== I79_008547 Proteasome activator complex subunit 2, Cricetulus griseus [G3HDE3] ==

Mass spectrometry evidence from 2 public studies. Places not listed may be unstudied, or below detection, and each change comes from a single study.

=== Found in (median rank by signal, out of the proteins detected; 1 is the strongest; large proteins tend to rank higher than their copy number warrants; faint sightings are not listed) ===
* CHO-K1 cells  rank 530 of 910 (1 study)

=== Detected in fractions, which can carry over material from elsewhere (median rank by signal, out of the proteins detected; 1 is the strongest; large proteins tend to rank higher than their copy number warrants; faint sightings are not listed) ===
* CHO cells, subcellular fractions pooled  rank 600 of 4600 (1 study)

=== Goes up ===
* day 7 vs day 3 of fed-batch cultivation, in CHO-K1 cells from 2 L bioreactor fed-batch cultivations: 1.7-fold (n=3)